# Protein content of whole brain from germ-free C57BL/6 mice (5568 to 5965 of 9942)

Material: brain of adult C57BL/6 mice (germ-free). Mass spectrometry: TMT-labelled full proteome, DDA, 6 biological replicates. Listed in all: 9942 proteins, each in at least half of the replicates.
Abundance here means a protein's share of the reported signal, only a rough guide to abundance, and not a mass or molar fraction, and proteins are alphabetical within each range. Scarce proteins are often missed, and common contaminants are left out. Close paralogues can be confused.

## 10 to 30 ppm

| gene name | accession | protein |
| --- | --- | --- |
| A2m | Q6GQT1 | Alpha-2-macroglobulin-P |
| Aagab | Q8R2R3 | Alpha- and gamma-adaptin-binding protein p34 |
| Acad11 | Q80XL6 | Acyl-CoA dehydrogenase family member 11 |
| Acot2 | Q9QYR9 | Acyl-coenzyme A thioesterase 2, mitochondrial |
| Afg2a | Q3UMC0 | ATPase family gene 2 protein homolog A |
| Afm | O89020 | Afamin |
| Ago3 | Q8CJF9 | Protein argonaute-3 |
| Aifm2 | Q8BUE4 | Ferroptosis suppressor protein 1 |
| Alg1 | Q921Q3 | Chitobiosyldiphosphodolichol beta-mannosyltransferase |
| Alg5 | Q9DB25 | Dolichyl-phosphate beta-glucosyltransferase |
| Alg9 | Q8VDI9 | Alpha-1,2-mannosyltransferase ALG9 |
| Alkbh5 | Q3TSG4 | RNA demethylase ALKBH5 |
| Amn1 | B8JKV0 | Protein AMN1 homolog |
| Ankrd27 | Q3UMR0 | Ankyrin repeat domain-containing protein 27 |
| Ano10 | Q8BH79 | Anoctamin-10 |
| Ano6 | Q6P9J9 | Anoctamin-6 |
| Ap1s2 | Q9DB50 | AP-1 complex subunit sigma-2 |
| Ap4e1 | Q80V94 | AP-4 complex subunit epsilon-1 |
| Apoc1 | P34928 | Apolipoprotein C-I |
| Arhgap31 | A6X8Z5 | Rho GTPase-activating protein 31 |
| Arsg | Q3TYD4 | Arylsulfatase G |
| Asb13 | Q8VBX0 | Ankyrin repeat and SOCS box protein 13 |
| Atox1 | O08997 | Copper transport protein ATOX1 |
| Atp11b | Q6DFW5 | Phospholipid-transporting ATPase IF |
| Atp4a | Q64436 | Potassium-transporting ATPase alpha chain 1 |
| Avil | O88398 | Advillin |
| B3glct | Q8BHT6 | Beta-1,3-glucosyltransferase |
| B4galnt1 | Q09200 | Beta-1,4 N-acetylgalactosaminyltransferase 1 |
| Bbs2 | Q9CWF6 | BBSome complex member BBS2 |
| Bbs4 | Q8C1Z7 | BBSome complex member BBS4 |
| Bcar3 | Q9QZK2 | Breast cancer anti-estrogen resistance protein 3 homolog |
| Bcat2 | O35855 | Branched-chain-amino-acid aminotransferase, mitochondrial |
| Bcl2l2 | P70345 | Bcl-2-like protein 2 |
| Bin2 | D3Z6Q9 | Bridging integrator 2 |
| Birc2 | Q62210 | Baculoviral IAP repeat-containing protein 2 |
| Bnip3 | O55003 | BCL2/adenovirus E1B 19 kDa protein-interacting protein 3 |
| Bnip3l | Q9Z2F7 | BCL2/adenovirus E1B 19 kDa protein-interacting protein 3-like |
| Brd3 | Q8K2F0 | Bromodomain-containing protein 3 |
| Bscl2 | Q9Z2E9 | Seipin |
| Ca3 | P16015 | Carbonic anhydrase 3 |
| Cab39l | Q9DB16 | Calcium-binding protein 39-like |
| Cabin1 | G3X8Q1 | Calcineurin-binding protein 1 |
| Camk2n1 | Q6QWF9 | Calcium/calmodulin-dependent protein kinase II inhibitor 1 |
| Camkmt | Q3U2J5 | Calmodulin-lysine N-methyltransferase |
| Casp3 | P70677 | Caspase-3 |
| Cbln3 | Q9JHG0 | Cerebellin-3 |
| Cbx8 | Q9QXV1 | Chromobox protein homolog 8 |
| Ccdc85c | E9Q6B2 | Coiled-coil domain-containing protein 85C |
| Cdh12 | Q5RJH3 | Cadherin-12 |
| Cdh15 | P33146 | Cadherin-15 |
| Cdh9 | P70407 | Cadherin-9 |
| Cep112 | Q5PR68 | Centrosomal protein of 112 kDa |
| Cep131 | Q62036 | Centrosomal protein of 131 kDa |
| Cep135 | Q6P5D4 | Centrosomal protein of 135 kDa |
| Cfap20 | Q8BTU1 | Cilia- and flagella-associated protein 20 |
| Chchd10 | Q7TNL9 | Coiled-coil-helix-coiled-coil-helix domain-containing 10 |
| Chlsn | Q9CXL3 | Cholesin |
| Chmp6 | P0C0A3 | Charged multivesicular body protein 6 |
| Chrm2 | Q9ERZ4 | Muscarinic acetylcholine receptor M2 |
| Chuk | Q60680 | Inhibitor of nuclear factor kappa-B kinase subunit alpha |
| Clip4 | Q8CI96 | CAP-Gly domain-containing linker protein 4 |
| Cmc1 | Q9CPZ8 | COX assembly mitochondrial protein homolog |
| Cmc4 | Q61908 | Cx9C motif-containing protein 4 |
| Cmtm5 | Q9D6G9 | CKLF-like MARVEL transmembrane domain-containing protein 5 |
| Cnn1 | Q08091 | Calponin-1 |
| Coa6 | Q8BGD8 | Cytochrome c oxidase assembly factor 6 homolog |
| Colec12 | Q8K4Q8 | Collectin-12 |
| Cpne2 | P59108 | Copine-2 |
| Ctsz | Q9WUU7 | Cathepsin Z |
| Ctu2 | Q3U308 | Cytoplasmic tRNA 2-thiolation protein 2 |
| Cyp2d22 | Q9JKY7 | Cytochrome P450 |
| Cyp2s1 | Q9DBX6 | Cytochrome P450 2S1 |
| Dbh | Q64237 | Dopamine beta-hydroxylase |
| Dcaf1 | Q80TR8 | DDB1- and CUL4-associated factor 1 |
| Dcaf8 | Q8N7N5 | DDB1- and CUL4-associated factor 8 |
| Ddn | Q80TS7 | Dendrin |
| Ddo | Q922Z0 | D-aspartate oxidase |
| Ddx41 | Q91VN6 | Probable ATP-dependent RNA helicase DDX41 |
| Decr2 | Q9WV68 | Peroxisomal 2,4-dienoyl-CoA reductase [(3E)-enoyl-CoA-producing] |
| Dhcr24 | Q8VCH6 | Delta(24)-sterol reductase |
| Dhrs11 | Q3U0B3 | Dehydrogenase/reductase SDR family member 11 |
| Dnajc28 | Q8VCE1 | DnaJ homolog subfamily C member 28 |
| Dnajc30 | P59041 | DnaJ homolog subfamily C member 30, mitochondrial |
| Dnttip2 | Q8R2M2 | Deoxynucleotidyltransferase terminal-interacting protein 2 |
| Doc2b | P70169 | Double C2-like domain-containing protein beta |
| Dop1a | Q8BL99 | Protein DOP1A |
| Dpys | Q9EQF5 | Dihydropyrimidinase |
| Dtx3 | Q80V91 | Probable E3 ubiquitin-protein ligase DTX3 |
| Dusp23 | Q6NT99 | Dual specificity protein phosphatase 23 |
| Dync2i1 | Q8C761 | Cytoplasmic dynein 2 intermediate chain 1 |
| Dzip1l | Q499E4 | Cilium assembly protein DZIP1L |
| Ebna1bp2 | Q9D903 | Probable rRNA-processing protein EBP2 |
| Ecel1 | Q9JMI0 | Endothelin-converting enzyme-like 1 |
| Echdc2 | Q3TLP5 | Enoyl-CoA hydratase domain-containing protein 2, mitochondrial |
| Eef1akmt2 | Q9D853 | EEF1A lysine methyltransferase 2 |
| Eeig2 | Q8BQS4 | EEIG family member 2 |
| Efnb1 | P52795 | Ephrin-B1 |
| Eif2d | Q61211 | Eukaryotic translation initiation factor 2D |
| Elapor1 | A2AFS3 | Endosome/lysosome-associated apoptosis and autophagy regulator 1 |
| Emc3 | Q99KI3 | ER membrane protein complex subunit 3 |
| Entpd3 | Q8BFW6 | Ectonucleoside triphosphate diphosphohydrolase 3 |
| Eogt | Q8BYW9 | EGF domain-specific O-linked N-acetylglucosamine transferase |
| Epb41l5 | Q8BGS1 | Band 4.1-like protein 5 |
| Epb42 | P49222 | Protein 4.2 |
| Ephb1 | Q8CBF3 | Ephrin type-B receptor 1 |
| Eppk1 | Q8R0W0 | Epiplakin |
| Ercc1 | P07903 | DNA excision repair protein ERCC-1 |
| Evi5 | P97366 | Ecotropic viral integration site 5 protein |
| F2 | P19221 | Prothrombin |
| Fam135b | Q9DAI6 | Protein FAM135B |
| Fam193a | Q8CGI1 | Protein FAM193A |
| Fam89b | Q9QUI1 | Leucine repeat adapter protein 25 |
| Far1 | Q922J9 | Fatty acyl-CoA reductase 1 |
| Fbxo31 | Q3TQF0 | F-box only protein 31 |
| Fbxo38 | Q8BMI0 | F-box only protein 38 |
| Fbxo4 | Q8CHQ0 | F-box only protein 4 |
| Fbxo42 | Q6PDJ6 | F-box only protein 42 |
| Fdx2 | Q9CPW2 | Ferredoxin-2, mitochondrial |
| Fermt3 | Q8K1B8 | Fermitin family homolog 3 |
| Fgd6 | Q69ZL1 | FYVE, RhoGEF and PH domain-containing protein 6 |
| Fgf13 | P70377 | Fibroblast growth factor 13 |
| Fkbp1b | Q9Z2I2 | Peptidyl-prolyl cis-trans isomerase FKBP1B |
| Flrt3 | Q8BGT1 | Leucine-rich repeat transmembrane protein FLRT3 |
| Fmo5 | P97872 | Flavin-containing monooxygenase 5 |
| Fmod | P50608 | Fibromodulin |
| Frs2 | Q8C180 | Fibroblast growth factor receptor substrate 2 |
| Fut8 | Q9WTS2 | Alpha-(1,6)-fucosyltransferase |
| Fv1 | P70213 | Friend virus susceptibility protein 1 |
| Galc | P54818 | Galactocerebrosidase |
| Gar1 | Q9CY66 | H/ACA ribonucleoprotein complex subunit 1 |
| Gdpd5 | Q640M6 | Glycerophosphodiester phosphodiesterase domain-containing protein 5 |
| Gfus | P23591 | GDP-L-fucose synthase |
| Gkap1 | Q9JMB0 | G kinase-anchoring protein 1 |
| Glipr2 | Q9CYL5 | Golgi-associated plant pathogenesis-related protein 1 |
| Glrb | P48168 | Glycine receptor subunit beta |
| Gne | Q91WG8 | Bifunctional UDP-N-acetylglucosamine 2-epimerase/N-acetylmannosamine kinase |
| Gnl3 | Q8CI11 | Guanine nucleotide-binding protein-like 3 |
| Golim4 | Q8BXA1 | Golgi integral membrane protein 4 |
| Golm1 | Q91XA2 | Golgi membrane protein 1 |
| Golph3l | Q8R088 | Golgi phosphoprotein 3-like |
| Gramd1a | Q8VEF1 | Protein Aster-A |
| Grb10 | Q60760 | Growth factor receptor-bound protein 10 |
| Grin2d | Q03391 | Glutamate receptor ionotropic, NMDA 2D |
| Grk3 | Q3UYH7 | G protein-coupled receptor kinase 3 |
| Gstm2 | P15626 | Glutathione S-transferase Mu 2 |
| Hacl1 | Q9QXE0 | 2-hydroxyacyl-CoA lyase 1 |
| Hexa | P29416 | Beta-hexosaminidase subunit alpha |
| Hhatl | Q9D1G3 | Protein-cysteine N-palmitoyltransferase HHAT-like protein |
| Htra1 | Q9R118 | Serine protease HTRA1 |
| Hycc1 | Q6P9N1 | Hyccin |
| Hykk | Q5U5V2 | Hydroxylysine kinase |
| Icam1 | P13597 | Intercellular adhesion molecule 1 |
| Ift70b | Q9CY00 | Intraflagellar transport protein 70B |
| Igsf3 | Q6ZQA6 | Immunoglobulin superfamily member 3 |
| Il33 | Q8BVZ5 | Interleukin-33 |
| Ints9 | Q8K114 | Integrator complex subunit 9 |
| Irgm1 | Q60766 | Immunity-related GTPase family M protein 1 |
| Itfg2 | Q91WI7 | KICSTOR complex protein ITFG2 |
| Itgb5 | O70309 | Integrin beta-5 |
| Itpr3 | P70227 | Inositol 1,4,5-trisphosphate-gated calcium channel ITPR3 |
| Ivns1abp | Q920Q8 | Influenza virus NS1A-binding protein homolog |
| Jmjd1c | Q69ZK6 | Probable JmjC domain-containing histone demethylation protein 2C |
| Kank3 | Q9Z1P7 | KN motif and ankyrin repeat domain-containing protein 3 |
| Kcnc4 | Q8R1C0 | Voltage-gated potassium channel KCNC4 |
| Kcnh2 | O35219 | Voltage-gated inwardly rectifying potassium channel KCNH2 |
| Kcnj6 | P48542 | G protein-activated inward rectifier potassium channel 2 |
| Kcnq5 | Q9JK45 | Potassium voltage-gated channel subfamily KQT member 5 |
| Kifc3 | O35231 | Kinesin-like protein KIFC3 |
| Kin | Q8K339 | DNA/RNA-binding protein KIN17 |
| Lamp1 | P11438 | Lysosome-associated membrane glycoprotein 1 |
| Lamtor1 | Q9CQ22 | Ragulator complex protein LAMTOR1 |
| Lancl3 | Q8CD19 | LanC-like protein 3 |
| Lgals3bp | Q07797 | Galectin-3-binding protein |
| Lrfn2 | Q80TG9 | Leucine-rich repeat and fibronectin type-III domain-containing protein 2 |
| Lrp8 | Q924X6 | Low-density lipoprotein receptor-related protein 8 |
| Lrrc4c | Q8C031 | Leucine-rich repeat-containing protein 4C |
| Lsm3 | P62311 | U6 snRNA-associated Sm-like protein LSm3 |
| Lurap1 | Q9D6I9 | Leucine rich adaptor protein 1 |
| Lyplal1 | Q3UFF7 | Lysophospholipase-like protein 1 |
| Lysmd2 | Q9D7V2 | LysM and putative peptidoglycan-binding domain-containing protein 2 |
| Mapda | Q80SY6 | N6-Methyl-AMP deaminase |
| Mcoln1 | Q99J21 | Mucolipin-1 |
| Mdk | P12025 | Midkine |
| Med15 | Q924H2 | Mediator of RNA polymerase II transcription subunit 15 |
| Megf8 | P60882 | Multiple epidermal growth factor-like domains protein 8 |
| Mid1ip1 | Q9CQ20 | Mid1-interacting protein 1 |
| Miga1 | Q4QQM5 | Mitoguardin 1 |
| Mns1 | Q61884 | Meiosis-specific nuclear structural protein 1 |
| Mon1b | Q8BMQ8 | Vacuolar fusion protein MON1 homolog B |
| Morf4l1 | P60762 | Mortality factor 4-like protein 1 |
| Mpp7 | Q8BVD5 | MAGUK p55 subfamily member 7 |
| Mrm1 | Q99J25 | rRNA methyltransferase 1, mitochondrial |
| Mrm3 | Q5ND52 | rRNA methyltransferase 3, mitochondrial |
| Mroh1 | E0CZ22 | Maestro heat-like repeat-containing protein family member 1 |
| Mrpl12 | Q9DB15 | Large ribosomal subunit protein bL12m |
| Mrpl50 | Q8VDT9 | Large ribosomal subunit protein mL50 |
| Mrpl53 | Q9D1H8 | Large ribosomal subunit protein mL53 |
| Mrpl57 | Q9CQF8 | Large ribosomal subunit protein mL63 |
| Mrpl58 | Q8R035 | Large ribosomal subunit protein mL62 |
| Mrps17 | Q9CQE3 | Small ribosomal subunit protein uS17m |
| Mt2 | P02798 | Metallothionein-2 |
| Mttp | O08601 | Microsomal triglyceride transfer protein large subunit |
| Mup10 | A2BIN1 | Major urinary protein 10 |
| Mvd | Q99JF5 | Diphosphomevalonate decarboxylase |
| Myl1 | P05977 | Myosin light chain 1/3, skeletal muscle isoform |
| Ncbp3 | Q8BZR9 | Nuclear cap-binding protein subunit 3 |
| Ndn | P25233 | Necdin |
| Ndufaf6 | A2AIL4 | NADH dehydrogenase (ubiquinone) complex I, assembly factor 6 |
| Necab3 | Q9D6J4 | N-terminal EF-hand calcium-binding protein 3 |
| Neto1 | Q8R4I7 | Neuropilin and tolloid-like protein 1 |
| Neurl1 | Q923S6 | E3 ubiquitin-protein ligase NEURL1 |
| Nfat5 | Q9WV30 | Nuclear factor of activated T-cells 5 |
| Nhsl3 | A2A7S8 | NHS-like protein 3 |
| Nme7 | Q9QXL8 | Nucleoside diphosphate kinase homolog 7 |
| Noct | O35710 | Nocturnin |
| Nqo2 | Q9JI75 | Ribosyldihydronicotinamide dehydrogenase [quinone] |
| Nrbf2 | Q8VCQ3 | Nuclear receptor-binding factor 2 |
| Nsrp1 | Q5NCR9 | Nuclear speckle splicing regulatory protein 1 |
| Nup37 | Q9CWU9 | Nucleoporin Nup37 |
| Ostf1 | Q62422 | Osteoclast-stimulating factor 1 |
| P01644 | P01644 | Ig kappa chain V-V region HP R16.7 |
| Paf1 | Q8K2T8 | RNA polymerase II-associated factor 1 homolog |
| Pag1 | Q3U1F9 | Phosphoprotein associated with glycosphingolipid-enriched microdomains 1 |
| Pak6 | Q3ULB5 | Serine/threonine-protein kinase PAK 6 |
| Palld | Q9ET54 | Palladin |
| Pank1 | Q8K4K6 | Pantothenate kinase 1 |
| Panx2 | Q6IMP4 | Pannexin-2 |
| Parg | O88622 | Poly(ADP-ribose) glycohydrolase |
| Patl1 | Q3TC46 | Protein PAT1 homolog 1 |
| Pbxip1 | Q3TVI8 | Pre-B-cell leukemia transcription factor-interacting protein 1 |
| Pcdhgb7 | Q91XX3 | Protocadherin gamma B7 |
| Pdcl3 | Q8BVF2 | Phosducin-like protein 3 |
| Pde7b | Q9QXQ1 | 3',5'-cyclic-AMP phosphodiesterase 7B |
| Pdzd4 | Q9QY39 | PDZ domain-containing protein 4 |
| Pdzrn3 | Q69ZS0 | E3 ubiquitin-protein ligase PDZRN3 |
| Peg3 | Q3URU2 | Paternally-expressed gene 3 protein |
| Pex11b | Q9Z210 | Peroxisomal membrane protein 11B |
| Pfkfb4 | Q6DTY7 | 6-phosphofructo-2-kinase/fructose-2,6-bisphosphatase 4 |
| Pgap4 | Q91YV9 | GPI-N-acetylgalactosamine transferase PGAP4 |
| Phactr4 | Q501J7 | Phosphatase and actin regulator 4 |
| Phc2 | Q9QWH1 | Polyhomeotic-like protein 2 |
| Pip4p1 | Q3TWL2 | Type 1 phosphatidylinositol 4,5-bisphosphate 4-phosphatase |
| Pip4p2 | Q9CZX7 | Type 2 phosphatidylinositol 4,5-bisphosphate 4-phosphatase |
| Plcd3 | Q8K2J0 | 1-phosphatidylinositol 4,5-bisphosphate phosphodiesterase delta-3 |
| Plekha1 | Q8BUL6 | Pleckstrin homology domain-containing family A member 1 |
| Pllp | Q9DCU2 | Plasmolipin |
| Poglut3 | G5E897 | Protein O-glucosyltransferase 3 |
| Polr2d | Q9D7M8 | DNA-directed RNA polymerase II subunit RPB4 |
| Polr2f | P61219 | DNA-directed RNA polymerases I, II, and III subunit RPABC2 |
| Polr3a | B2RXC6 | DNA-directed RNA polymerase subunit |
| Ppip5k2 | Q6ZQB6 | Inositol hexakisphosphate and diphosphoinositol-pentakisphosphate kinase 2 |
| Ppp1r3d | A2AJW4 | Protein phosphatase 1 regulatory subunit |
| Ppp4r1 | Q8K2V1 | Serine/threonine-protein phosphatase 4 regulatory subunit 1 |
| Ppp4r2 | Q0VGB7 | Serine/threonine-protein phosphatase 4 regulatory subunit 2 |
| Ppwd1 | Q8CEC6 | Peptidylprolyl isomerase domain and WD repeat-containing protein 1 |
| Prcc | Q9EQC8 | Papillary Renal Cell carcinoma (Translocation-associated) |
| Prcp | Q7TMR0 | Lysosomal Pro-X carboxypeptidase |
| Prdm2 | A2A7B5 | PR domain-containing 2, with ZNF domain |
| Prkab2 | Q6PAM0 | 5'-AMP-activated protein kinase subunit beta-2 |
| Prkcq | Q02111 | Protein kinase C theta type |
| Prpf18 | Q8BM39 | Pre-mRNA-splicing factor 18 |
| Prpf40b | Q80W14 | Pre-mRNA-processing factor 40 homolog B |
| Ptcd2 | Q8R3K3 | Pentatricopeptide repeat-containing protein 2, mitochondrial |
| Ptpre | P49446 | Receptor-type tyrosine-protein phosphatase epsilon |
| Ptprm | P28828 | Receptor-type tyrosine-protein phosphatase mu |
| Pus1 | Q9WU56 | Pseudouridylate synthase 1 homolog |
| Pwwp3a | Q6DID5 | PWWP domain-containing DNA repair factor 3A |
| Pxn | Q8VI36 | Paxillin |
| Q80WR5 | Q80WR5 | UPF0688 protein C1orf174 homolog |
| Q8VE95 | Q8VE95 | UPF0598 protein C8orf82 homolog |
| Q8WUR0 | Q8WUR0 | Protein C19orf12 homolog |
| R3hdm1 | E9Q9Q2 | R3H domain-containing 1 |
| Rab28 | Q99KL7 | Ras-related protein Rab-28 |
| Rab3ip | Q68EF0 | Rab-3A-interacting protein |
| Rabggtb | P53612 | Geranylgeranyl transferase type-2 subunit beta |
| Rad1 | Q9QWZ1 | Cell cycle checkpoint protein RAD1 |
| Rapgef6 | Q5NCJ1 | Rap guanine nucleotide exchange factor (GEF) 6 |
| Rbfox1 | Q9JJ43 | RNA binding protein fox-1 homolog 1 |
| Rbm15b | Q6PHZ5 | Putative RNA-binding protein 15B |
| Rcbtb1 | Q6NXM2 | RCC1 and BTB domain-containing protein 1 |
| Retreg1 | Q8VE91 | Reticulophagy regulator 1 |
| Rnf2 | Q9CQJ4 | E3 ubiquitin-protein ligase RING2 |
| Rngtt | O55236 | mRNA-capping enzyme |
| Rpp30 | O88796 | Ribonuclease P protein subunit p30 |
| Rrp1 | P56183 | Ribosomal RNA processing protein 1 homolog A |
| Rusc2 | Q80U22 | AP-4 complex accessory subunit RUSC2 |
| Ryr3 | A2AGL3 | Ryanodine receptor 3 |
| Scaf4 | Q7TSH6 | SR-related and CTD-associated factor 4 |
| Scg5 | P12961 | Neuroendocrine protein 7B2 |
| Scn3a | A2ASI5 | Sodium channel protein type 3 subunit alpha |
| Scn3b | Q8BHK2 | Sodium channel regulatory subunit beta-3 |
| Sco2 | Q8VCL2 | Protein SCO2 homolog, mitochondrial |
| Scpep1 | Q920A5 | Retinoid-inducible serine carboxypeptidase |
| Scube1 | Q6NZL8 | Signal peptide, CUB and EGF-like domain-containing protein 1 |
| Sdhaf2 | Q8C6I2 | Succinate dehydrogenase assembly factor 2, mitochondrial |
| Sdsl | Q8R238 | Serine dehydratase-like |
| Sec14l1 | A8Y5H7 | SEC14-like protein 1 |
| Selenoh | Q3UQA7 | Selenoprotein H |
| Selenow | P63300 | Selenoprotein W |
| Sema6d | Q76KF0 | Semaphorin-6D |
| Serpinf1 | P97298 | Pigment epithelium-derived factor |
| Setdb1 | O88974 | Histone-lysine N-methyltransferase SETDB1 |
| Sfswap | Q3USH5 | Splicing factor, suppressor of white-apricot homolog |
| Sfxn4 | Q925N1 | Sideroflexin-4 |
| Sh3bp4 | Q921I6 | SH3 domain-binding protein 4 |
| Shf | Q8CG80 | SH2 domain-containing adapter protein F |
| Shisa4 | Q8CA71 | Protein shisa-4 |
| Sigmar1 | O55242 | Sigma non-opioid intracellular receptor 1 |
| Sike1 | Q9CPR7 | Suppressor of IKBKE 1 |
| Sipa1 | P46062 | Signal-induced proliferation-associated protein 1 |
| Slain2 | Q8CI08 | SLAIN motif-containing protein 2 |
| Slc13a3 | Q91Y63 | Na(+)/dicarboxylate cotransporter 3 |
| Slc23a2 | Q9EPR4 | Solute carrier family 23 member 2 |
| Slc25a13 | Q9QXX4 | Electrogenic aspartate/glutamate antiporter SLC25A13, mitochondrial |
| Slc25a16 | Q8C0K5 | Solute carrier family 25 member 16 |
| Slc25a29 | Q8BL03 | Mitochondrial basic amino acids transporter |
| Slc25a44 | Q8BGF9 | Solute carrier family 25 member 44 |
| Slc41a3 | Q921R8 | Solute carrier family 41 member 3 |
| Slc4a1ap | E9PX68 | Solute carrier family 4 (anion exchanger), member 1, adaptor protein |
| Slitrk2 | Q810C0 | SLIT and NTRK-like protein 2 |
| Smg5 | Q6ZPY2 | Nonsense-mediated mRNA decay factor SMG5 |
| Smim8 | Q9CQQ0 | Small integral membrane protein 8 |
| Smpdl3b | P58242 | Acid sphingomyelinase-like phosphodiesterase 3b |
| Smtn | Q921U8 | Smoothelin |
| Snap23 | O09044 | Synaptosomal-associated protein 23 |
| Snx24 | Q9CRB0 | Sorting nexin-24 |
| Sobp | Q0P5V2 | Sine oculis-binding protein homolog |
| Spg11 | Q3UHA3 | Spatacsin |
| Spock3 | Q8BKV0 | Testican-3 |
| Srcap | A0A087WQ44 | Snf2-related CREBBP activator protein |
| Stat2 | Q9WVL2 | Signal transducer and activator of transcription 2 |
| Stox2 | Q499E5 | Storkhead-box protein 2 |
| Stxbp4 | Q9WV89 | Syntaxin-binding protein 4 |
| Sybu | Q8BHS8 | Syntabulin |
| Syt4 | P40749 | Synaptotagmin-4 |
| Tbc1d20 | Q9D9I4 | TBC1 domain family member 20 |
| Tes | P47226 | Testin |
| Timm17b | Q9Z0V7 | Mitochondrial import inner membrane translocase subunit Tim17-B |
| Timm21 | Q8CCM6 | Mitochondrial import inner membrane translocase subunit Tim21 |
| Timmdc1 | Q8BUY5 | Complex I assembly factor TIMMDC1, mitochondrial |
| Tlnrd1 | Q9ERE8 | Talin rod domain-containing protein 1 |
| Tmed8 | Q3UHI4 | Protein TMED8 |
| Tmem143 | Q8VD26 | Transmembrane protein 143 |
| Tmem151a | Q6GQT5 | Transmembrane protein 151A |
| Tmem160 | Q9D938 | Transmembrane protein 160 |
| Tmem178a | Q9CZ16 | Transmembrane protein 178A |
| Tmem181a | A0A338P7C9 | Transmembrane protein 181A |
| Tmem229a | B9EJI9 | Transmembrane protein 229A |
| Tmem35a | Q9D328 | Novel acetylcholine receptor chaperone |
| Tmem38a | Q3TMP8 | Trimeric intracellular cation channel type A |
| Tmem41b | Q8K1A5 | Transmembrane protein 41B |
| Tmem63c | Q8CBX0 | Osmosensitive cation channel TMEM63C |
| Tmod3 | Q9JHJ0 | Tropomodulin-3 |
| Tmsb15b1 | A2AF33 | Thymosin beta |
| Tmtc3 | Q8BRH0 | Protein O-mannosyl-transferase TMTC3 |
| Tnfaip8l3 | Q3TBL6 | Tumor necrosis factor alpha-induced protein 8-like protein 3 |
| Tnfrsf21 | Q9EPU5 | Tumor necrosis factor receptor superfamily member 21 |
| Tnk2 | O54967 | Activated CDC42 kinase 1 |
| Tpgs1 | Q99MS8 | Tubulin polyglutamylase complex subunit 1 |
| Trabd | Q99JY4 | TraB domain-containing protein |
| Trak2 | Q6P9N8 | Trafficking protein, kinesin-binding 2 |
| Trim36 | Q80WG7 | E3 ubiquitin-protein ligase Trim36 |
| Triqk | B2B9E1 | Triple QxxK/R motif-containing protein |
| Trmt2a | Q8BNV1 | tRNA (uracil-5-)-methyltransferase homolog A |
| Trmt61a | Q80XC2 | tRNA (adenine(58)-N(1))-methyltransferase catalytic subunit TRMT61A |
| Tro | Q6DIC6 | Tro protein |
| Trub1 | Q8C0D0 | Pseudouridylate synthase TRUB1 |
| Tsc22d2 | E9Q7M2 | TSC22 domain family protein 2 |
| Tsr2 | Q8C8T8 | Pre-rRNA-processing protein TSR2 homolog |
| Ttbk2 | Q3UVR3 | Tau-tubulin kinase 2 |
| Ttll1 | Q91V51 | Polyglutamylase complex subunit TTLL1 |
| Tubgcp6 | G5E8P0 | Gamma-tubulin complex component 6 |
| Ube2f | Q9CY34 | NEDD8-conjugating enzyme UBE2F |
| Ubl3 | Q9Z2M6 | Ubiquitin-like protein 3 |
| Ubl7 | Q91W67 | Ubiquitin-like protein 7 |
| Ugdh | O70475 | UDP-glucose 6-dehydrogenase |
| Unkl | Q5FWH2 | Putative E3 ubiquitin-protein ligase UNKL |
| Uqcc3 | Q8K2T4 | Ubiquinol-cytochrome-c reductase complex assembly factor 3 |
| Vamp1 | Q62442 | Vesicle-associated membrane protein 1 |
| Vps25 | Q9CQ80 | Vacuolar protein-sorting-associated protein 25 |
| Vps26c | O35075 | Vacuolar protein sorting-associated protein 26C |
| Vps72 | Q62481 | Vacuolar protein sorting-associated protein 72 homolog |
| Vti1b | O88384 | Vesicle transport through interaction with t-SNAREs homolog 1B |
| Wdfy2 | Q8BUB4 | WD repeat and FYVE domain-containing protein 2 |
| Wdr35 | Q8BND3 | WD repeat-containing protein 35 |
| Wdr59 | Q8C0M0 | GATOR2 complex protein WDR59 |
| Wipi1 | Q8R3E3 | WD repeat domain phosphoinositide-interacting protein 1 |
| Zbtb16 | Q3UQ17 | Zinc finger and BTB domain-containing 16 |
| Zcchc17 | Q9ESX4 | Zinc finger CCHC domain-containing protein 17 |
| Zdhhc20 | Q5Y5T1 | Palmitoyltransferase ZDHHC20 |
| Zdhhc8 | Q5Y5T5 | Palmitoyltransferase ZDHHC8 |
| Zfp334 | A2A4U6 | Zinc finger protein 334 |
| Zfp941 | Q3URY5 | Zinc finger protein 941 |
| Zfyve26 | Q5DU37 | Zinc finger FYVE domain-containing protein 26 |
| Zmym2 | Q9CU65 | Zinc finger MYM-type protein 2 |
| Znf148 | Q61624 | Zinc finger protein 148 |
| Znf706 | Q9D115 | Zinc finger protein 706 |
| Zrsr2-ps1 | Q64707 | U2 small nuclear ribonucleoprotein auxiliary factor 35 kDa subunit-related protein 2-like |